Dicumarol versus untreated Bacteroides uniformis: protein changes

Mid-exponential Bacteroides uniformis type strain cultures in mGAM were exposed for 30 minutes to 10 µM dicumarol and compared with untreated cultures. Dicumarol is an anticoagulant drug. At sub-inhibitory doses it protects Bacteroidaceae against macrolide antibiotics.

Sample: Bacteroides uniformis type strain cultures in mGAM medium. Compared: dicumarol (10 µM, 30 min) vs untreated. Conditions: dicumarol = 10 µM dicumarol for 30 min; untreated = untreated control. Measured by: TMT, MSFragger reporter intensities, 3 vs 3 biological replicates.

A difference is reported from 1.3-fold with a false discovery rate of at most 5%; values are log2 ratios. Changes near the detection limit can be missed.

Of 1922 proteins tested, 15 were higher and none lower in “dicumarol” than in “untreated”.

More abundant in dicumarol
gene	protein_name	log2_fold_change
BACUNI_00508	Efflux transporter, RND family, MFP subunit	+2.5
BACUNI_01927	HlyD family efflux transporter periplasmic adaptor subunit	+2.4
BACUNI_01929	ABC transporter, ATP-binding protein	+2.3
BACUNI_01930	Transport permease protein	+2.2
BACUNI_01926	Transporter	+1.8
BACUNI_00510	Efflux transporter, outer membrane factor lipoprotein, NodT family	+1.8
BACUNI_00509	Putative ATP synthase F0, A subunit	+1.6
BACUNI_01932	ABC-2 type transporter	+1.4
BACUNI_01451	Carboxypeptidase-like regulatory domain-containing protein	+0.6
BACUNI_01475	Tat pathway signal sequence domain protein	+0.6
BACUNI_04280	Glutamate decarboxylase	+0.5
BACUNI_00751	Efflux transporter, RND family, MFP subunit	+0.4
BACUNI_04283	Putative glutamate/gamma-aminobutyrate antiporter	+0.4
BACUNI_00128	histidine kinase	+0.4
BACUNI_00212	Uncharacterized protein	+0.4

The largest increases belong to the RND efflux operon BACUNI_00508–00510 and to the ABC transporter cluster BACUNI_01926–01932. BACUNI_00509 sits in the RND operon between the adaptor and the outer membrane factor, so its annotation as an ATP synthase subunit is probably misleading. Smaller rises in a glutamate decarboxylase and a glutamate/GABA antiporter hint at an acid-stress-type response.